PA14_24600 (Putative carboxypeptidase), Pseudomonas aeruginosa [A0A0H2ZD29]

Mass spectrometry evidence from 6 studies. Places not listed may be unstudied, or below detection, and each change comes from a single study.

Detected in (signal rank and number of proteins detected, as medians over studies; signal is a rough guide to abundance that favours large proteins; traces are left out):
- pellicle biofilm  no. 140 of 1800 (1 study)
- cultured cells  no. 1400 of 2700 (5 studies, 930 to 1900)

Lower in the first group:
- 10 µM calprotectin vs untreated [Pseudomonas aeruginosa PA14 cells grown in metal-replete chemically defined medium]: 3.3x (n=5)